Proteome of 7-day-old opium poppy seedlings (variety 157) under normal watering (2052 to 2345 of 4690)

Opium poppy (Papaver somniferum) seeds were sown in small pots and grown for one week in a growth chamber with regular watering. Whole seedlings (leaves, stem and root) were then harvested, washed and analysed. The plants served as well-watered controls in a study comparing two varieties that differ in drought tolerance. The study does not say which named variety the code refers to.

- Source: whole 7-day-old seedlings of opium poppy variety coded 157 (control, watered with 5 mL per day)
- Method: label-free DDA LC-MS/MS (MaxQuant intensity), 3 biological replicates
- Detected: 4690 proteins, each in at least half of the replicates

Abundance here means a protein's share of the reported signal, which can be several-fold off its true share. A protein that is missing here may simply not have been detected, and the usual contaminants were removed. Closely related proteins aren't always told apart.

symbol	name	abundance (ppm)
C5167_010428	Vacuolar protein sorting-associated protein 35	30
C5167_020935	Rapid ALkalinization Factor	30
C5167_036464	Cupin type-1 domain-containing protein	30
C5167_013066	CHZ domain-containing protein	30
C5167_023498	Glyco_transf_20 domain-containing protein	30
C5167_038205	Splicing factor 3B subunit 4	30
C5167_050487	Splicing factor 3A subunit 1	30
C5167_004782	Cytochrome b5 heme-binding domain-containing protein	30
C5167_023412	Peptide deformylase	30
C5167_024539	NADH dehydrogenase [ubiquinone] iron-sulfur protein 4, mitochondrial	30
C5167_042992	Ubiquitinyl hydrolase 1	30
C5167_045017	Lipase_GDSL domain-containing protein	30
C5167_033892	C2H2-type domain-containing protein	30
C5167_022090	Sucrose-phosphate synthase	30
C5167_024418	DLH domain-containing protein	30
C5167_040546	Longin domain-containing protein	30
C5167_024156	Glycolipid transfer protein domain-containing protein	30
C5167_033392	Uncharacterized protein	30
C5167_021234	Glycerol-3-phosphate dehydrogenase	29
C5167_008926	PMR5N domain-containing protein	29
C5167_020379	Uncharacterized protein	29
C5167_032035	Ribosomal protein L21	29
C5167_043135	ER membrane protein complex subunit 10	29
C5167_045104	Bulb-type lectin domain-containing protein	29
C5167_032107	Aspartate aminotransferase	29
C5167_001115	non-specific serine/threonine protein kinase	29
C5167_017008	Catalase	29
C5167_015741	Uncharacterized protein	29
C5167_032835	Acetyl-CoA C-acetyltransferase	29
C5167_038396	PDZ domain-containing protein	29
C5167_015566	alpha-1,2-Mannosidase	29
C5167_016851	RNA helicase	29
C5167_037067	Ribonucleoside-diphosphate reductase	29
C5167_024238	Thioredoxin domain-containing protein	29
C5167_033355	Glutamate decarboxylase	29
C5167_043368	Desiccation-related protein PCC13-62	29
C5167_045743	ATP synthase subunit epsilon, mitochondrial	29
C5167_044457	PMR5N domain-containing protein	29
C5167_000404	Uncharacterized protein	29
C5167_025745	Uncharacterized protein	29
C5167_038667	Flavin-containing monooxygenase	29
C5167_013218	ABC transporter domain-containing protein	29
C5167_025435	Uncharacterized protein	29
C5167_036417	Cytochrome P450	29
C5167_011066	Ubiquitin-like domain-containing protein	29
C5167_031325	DUF1985 domain-containing protein	29
C5167_042485	Glutamyl-tRNA synthetase	29
C5167_023263	Cysteine proteinase	29
C5167_031505	Ribosomal_L2_C domain-containing protein	29
C5167_020976	Uncharacterized protein	29
C5167_015424	MalT-like TPR region domain-containing protein	28
C5167_006970	Signal recognition particle subunit SRP68	28
C5167_009923	Lysosomal Pro-X carboxypeptidase	28
C5167_024312	RCC1-like domain-containing protein	28
C5167_037402	Methyltransferase type 11 domain-containing protein	28
C5167_050726	3-hydroxyisobutyryl-CoA hydrolase	28
C5167_042817	Rho_N domain-containing protein	28
C5167_049675	Glycinamide ribonucleotide synthetase	28
C5167_049259	GDP-L-fucose synthase	28
C5167_037120	Glutathione transferase	28
C5167_019184	Usp domain-containing protein	28
C5167_002134	Cysteine desulfurase	28
C5167_012401	Uncharacterized protein	28
C5167_049445	Transmembrane 9 superfamily member	28
C5167_032859	CpSecY	28
C5167_020226	GMC_OxRdtase_N domain-containing protein	28
C5167_043960	Photosynthetic NDH subunit of subcomplex B 5, chloroplastic	28
C5167_045257	PRA1 family protein	28
C5167_040631	60S ribosomal protein L38	28
C5167_031678	60S ribosomal protein L31	28
C5167_046421	Protein disulfide-isomerase	28
C5167_038089	PKS_ER domain-containing protein	28
C5167_039089	Microtubule-associated protein MAP65-1a	28
C5167_043362	Stress-related protein	28
C5167_047864	WHy domain-containing protein	28
C5167_050556	Phytocyanin domain-containing protein	28
C5167_001965	TOG domain-containing protein	28
C5167_002452	Rhodanese domain-containing protein	28
C5167_045881	Defective in cullin neddylation protein	28
C5167_036384	DEK_C domain-containing protein	28
C5167_012685	ENTH domain-containing protein	28
C5167_001488	Uncharacterized protein	28
C5167_019322	PPM-type phosphatase domain-containing protein	28
C5167_020596	Methyltransferase	28
C5167_039117	DLH domain-containing protein	28
C5167_044378	Oleosin	28
C5167_038909	4-hydroxy-4-methyl-2-oxoglutarate aldolase	28
C5167_010513	Cytochrome P450	28
C5167_012985	Glutathione reductase	28
C5167_037518	Chloroplast thylakoid membrane	28
C5167_001679	Signal peptide peptidase	28
C5167_001946	H/ACA ribonucleoprotein complex subunit	28
C5167_032320	Glycine--tRNA ligase	28
C5167_032439	Arf-GAP domain-containing protein	28
C5167_011474	Uncharacterized protein	28
C5167_045471	Expp1 protein	28
C5167_023499	NADH dehydrogenase [ubiquinone] iron-sulfur protein 1, mitochondrial	28
C5167_010996	EF-hand domain-containing protein	28
C5167_003350	L-ascorbate oxidase	28
C5167_011071	SSD domain-containing protein	28
C5167_012884	Uncharacterized protein	27
C5167_011251	Uncharacterized protein	27
C5167_047711	Guanylate kinase	27
C5167_049161	Cytochrome b5 heme-binding domain-containing protein	27
C5167_038375	mitochondrial processing peptidase	27
C5167_049404	CS domain-containing protein	27
C5167_013447	Thiamine-phosphate pyrophosphorylase	27
C5167_013683	Glucose-6-phosphate isomerase	27
C5167_038627	RRM domain-containing protein	27
C5167_031992	Transmembrane protein	27
C5167_011607	WD_REPEATS_REGION domain-containing protein	27
C5167_014048	CCT-alpha	27
C5167_001237	LEA_2 domain-containing protein	27
C5167_043627	Beta-adaptin-like protein	27
C5167_020027	Calcium-transporting ATPase	27
C5167_017686	C2 domain-containing protein	27
C5167_042803	EF-hand domain-containing protein	27
C5167_007187	NTF2 domain-containing protein	27
EIF6	Eukaryotic translation initiation factor 6	27
C5167_000264	Glycosyltransferase	27
C5167_006903	Glycosyl hydrolase family 38 C-terminal domain-containing protein	27
C5167_008677	Transcription factor Pur-alpha 1	27
C5167_048379	UBX domain-containing protein	27
C5167_031564	GFO_IDH_MocA domain-containing protein	27
C5167_018425	Allene oxide synthase	27
C5167_022645	Pantoate--beta-alanine ligase	27
C5167_003608	Uncharacterized protein	27
C5167_048486	Remorin C-terminal domain-containing protein	27
C5167_046659	Uncharacterized protein	27
C5167_009291	Dolichyl-diphosphooligosaccharide--protein glycosyltransferase subunit 3B	27
C5167_021303	Uncharacterized protein	27
C5167_017751	HMA domain-containing protein	27
C5167_034134	Exocyst complex component Sec8	27
C5167_046726	FAS1 domain-containing protein	27
C5167_042532	glutathione transferase	27
C5167_001733	Assimilatory sulfite reductase (ferredoxin)	27
C5167_017368	GOLD domain-containing protein	27
C5167_049173	Lon protease homolog, mitochondrial	27
C5167_010926	Peptidylprolyl isomerase	27
C5167_010331	Endoglucanase	27
C5167_012260	Uncharacterized protein	27
C5167_014957	Protein-serine/threonine kinase	27
C5167_050526	Thioredoxin domain-containing protein	27
C5167_046713	Glucan endo-1,3-beta-D-glucosidase	26
C5167_037740	Methyltransferase type 11 domain-containing protein	26
C5167_014121	S1 motif domain-containing protein	26
C5167_040308	NADH-plastoquinone oxidoreductase subunit 1	26
C5167_018800	Coatomer subunit beta	26
C5167_011018	Nicotinate phosphoribosyltransferase	26
C5167_045345	Expansin	26
C5167_020555	S-(hydroxymethyl)glutathione dehydrogenase	26
C5167_046315	Tho1_MOS11_C domain-containing protein	26
C5167_012539	RanBP2-type domain-containing protein	26
C5167_010690	SWIB domain-containing protein	26
C5167_017455	Exocyst complex component SEC5	26
C5167_045711	Small nuclear ribonucleoprotein-associated protein	26
C5167_000623	Chalcone-flavonone isomerase family protein	26
C5167_017279	Peptidase S59 domain-containing protein	26
C5167_040114	AAA domain-containing protein	26
C5167_020887	Chromatin-remodeling complex ATPase	26
C5167_002587	Histidinol-phosphatase	26
C5167_050485	WD_REPEATS_REGION domain-containing protein	26
C5167_009898	H15 domain-containing protein	26
C5167_017606	RCK N-terminal domain-containing protein	26
C5167_034906	E2 ubiquitin-conjugating enzyme	26
C5167_046769	ABC transporter domain-containing protein	26
C5167_038639	Eukaryotic translation initiation factor 5B	26
C5167_049485	60S ribosomal protein L13	26
C5167_003686	AIG1-type G domain-containing protein	26
C5167_002637	Protein kinase domain-containing protein	26
C5167_006974	Light-regulated protein	26
C5167_032669	NADH dehydrogenase [ubiquinone] 1 alpha subcomplex subunit 12	26
C5167_033149	Lipase	26
C5167_046487	Isovaleryl-CoA dehydrogenase, mitochondrial	26
C5167_032639	PsbP domain-containing protein	26
C5167_039573	Nuclear cap-binding protein subunit 2	26
C5167_013630	AP complex subunit sigma	26
C5167_018976	Indole-3-glycerol-phosphate synthase	26
C5167_035348	Phytocyanin domain-containing protein	26
C5167_040986	Uncharacterized protein	26
C5167_019001	MO25-like protein At5g47540	26
C5167_005799	Purple acid phosphatase	26
C5167_007009	Polysacc_synt_4 domain-containing protein	26
C5167_049319	PH domain-containing protein	26
C5167_021933	Acetylglucosamine phosphomutase	26
C5167_022042	Hydrolase_4 domain-containing protein	26
C5167_009648	Peptidase M16 N-terminal domain-containing protein	26
C5167_007050	Periaxin-like	26
C5167_038390	starch synthase	26
C5167_025974	Bowman-Birk serine protease inhibitors family domain-containing protein	25
C5167_010288	GDP-mannose 4,6-dehydratase	25
C5167_018929	CTLH domain-containing protein	25
C5167_017433	RCK N-terminal domain-containing protein	25
C5167_013790	Red chlorophyll catabolite reductase	25
C5167_036593	Glycine cleavage system H protein	25
C5167_004570	Short-chain dehydrogenase TIC 32, chloroplastic	25
C5167_009326	Fe-S cluster assembly protein SufB	25
C5167_023836	Glycosyltransferase	25
C5167_049747	Phosphoenolpyruvate carboxylase	25
C5167_046743	UBC core domain-containing protein	25
C5167_013156	Phosphomevalonate kinase	25
C5167_040354	C3H1-type domain-containing protein	25
C5167_019289	Glyco_hydro_38N domain-containing protein	25
C5167_044880	Dehydroascorbate reductase	25
C5167_001164	ABC transporter domain-containing protein	25
C5167_051094	Peptidase_S9 domain-containing protein	25
C5167_032943	Ribos_L4_asso_C domain-containing protein	25
C5167_049297	UBX domain-containing protein	25
C5167_018931	AAA domain-containing protein	25
C5167_010893	Costars domain-containing protein	25
C5167_014456	Leucyl-tRNA synthetase	25
C5167_031872	SGNH hydrolase-type esterase domain-containing protein	25
C5167_031898	Acyl-[acyl-carrier-protein] hydrolase	25
C5167_043221	Uncharacterized protein	25
C5167_036687	t-SNARE coiled-coil homology domain-containing protein	25
C5167_013021	non-specific serine/threonine protein kinase	25
C5167_049654	ATP-synt_DE_N domain-containing protein	25
C5167_011998	Sucrose synthase	25
C5167_047099	Alpha-1,4 glucan phosphorylase	25
C5167_002125	Tubulin domain-containing protein	25
C5167_022418	EF1_GNE domain-containing protein	25
C5167_033744	Magnesium transporter	25
C5167_015425	Protein PLASTID TRANSCRIPTIONALLY ACTIVE 7	25
C5167_000091	Oxysterol-binding protein	25
C5167_032262	Oleosin	25
C5167_046752	Methionine--tRNA ligase	25
C5167_037633	Granulins domain-containing protein	24
C5167_023391	TPT domain-containing protein	24
SAT	Salutaridinol 7-O-acetyltransferase	24
C5167_014994	Protein kinase domain-containing protein	24
C5167_034981	Pectinesterase	24
C5167_006849	DNA replication licensing factor MCM2	24
C5167_025933	LRRNT_2 domain-containing protein	24
C5167_013895	SEC1 family transport protein SLY1-like	24
C5167_005244	Superoxide dismutase	24
C5167_025468	Uncharacterized protein	24
C5167_014302	BTB domain-containing protein	24
C5167_005901	cobW domain-containing protein	24
C5167_011215	Lysine--tRNA ligase	24
C5167_036679	GST C-terminal domain-containing protein	24
C5167_025275	ENTH domain-containing protein	24
C5167_032301	Tubulin-specific chaperone A	24
C5167_047823	Protein CDI-like	24
C5167_024295	GrpE protein homolog	24
C5167_047062	Ribosomal protein L35Ae	24
C5167_034603	SH3 domain-containing protein	24
C5167_017516	Dynamin GTPase	24
C5167_049350	Starch synthase, chloroplastic/amyloplastic	24
C5167_025442	Peptide N-acetyl-beta-D-glucosaminyl asparaginase amidase A N-terminal domain-containing protein	24
C5167_033723	50S ribosomal protein L9, chloroplastic	24
C5167_010196	V-type proton ATPase subunit a	24
C5167_000747	Arogenate dehydratase	24
C5167_014139	Histone H2A	24
C5167_046962	Serine/threonine-protein phosphatase	24
C5167_011380	Glycosyltransferase 2-like domain-containing protein	24
C5167_031885	Cysteinyl-tRNA synthetase	24
C5167_011527	alpha-glucosidase	24
C5167_047825	Glycosyltransferase	24
C5167_006348	Phytocyanin domain-containing protein	24
C5167_020414	CHCH domain-containing protein	24
C5167_046637	GST N-terminal domain-containing protein	24
C5167_011445	Hydroxymethylbilane synthase	24
C5167_014922	Protein-serine/threonine phosphatase	24
C5167_031817	Glucan endo-1,3-beta-D-glucosidase	24
C5167_009072	3-deoxy-manno-octulosonate cytidylyltransferase	24
C5167_038434	DNA-directed RNA polymerase subunit	24
C5167_013419	Uncharacterized protein	23
C5167_043890	Uncharacterized protein	23
C5167_013325	VHS domain-containing protein	23
C5167_022414	DNA-directed RNA polymerase subunit beta	23
C5167_014928	Eukaryotic translation initiation factor 3 subunit I	23
C5167_017480	NADH dehydrogenase [ubiquinone] 1 beta subcomplex subunit 3-B	23
C5167_024656	Uncharacterized protein	23
C5167_020847	At4g15545-like C-terminal domain-containing protein	23
C5167_031374	Charged multivesicular body protein 2a	23
C5167_024431	Cystathionine beta-lyase, chloroplastic	23
C5167_014018	Tetratricopeptide SHNi-TPR domain-containing protein	23
C5167_047218	RRM domain-containing protein	23
C5167_009893	Pyruvate kinase	23
C5167_017286	Longin domain-containing protein	23
C5167_039559	J domain-containing protein	23
C5167_018858	Maintenance of Photosystem II under High light 2 C-terminal domain-containing protein	23
C5167_010001	Uncharacterized protein	23
C5167_037963	Glutathione transferase	23
C5167_044144	Uncharacterized protein	23
C5167_015118	J domain-containing protein	23
C5167_017948	(S)-coclaurine N-methyltransferase	23
C5167_046230	Methyltransferase type 11 domain-containing protein	23
C5167_008690	DUF642 domain-containing protein	23
C5167_039709	TPR_MLP1_2 domain-containing protein	23
C5167_048661	Lipase_GDSL domain-containing protein	23
C5167_010358	Uncharacterized protein	23
C5167_037877	HECT domain-containing protein	23
C5167_011632	Nsp1_C domain-containing protein	23